**Chlorocebus sabaeus RALBP1 associated Eps domain containing 1 (REPS1)**

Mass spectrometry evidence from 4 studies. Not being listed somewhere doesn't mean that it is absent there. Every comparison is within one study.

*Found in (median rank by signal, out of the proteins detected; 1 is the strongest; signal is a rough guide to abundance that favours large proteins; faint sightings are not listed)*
Vero E6 cells	#1200 of 5100 (2 studies, 1100 to 1200)
Vero E6 cells (Chlorocebus sabaeus with Severe acute respiratory syndrome coronavirus 2)	#2100 of 4400 (3 studies, 1000 to 2900)
COS-7 cells	#3400 of 7900 (1 study)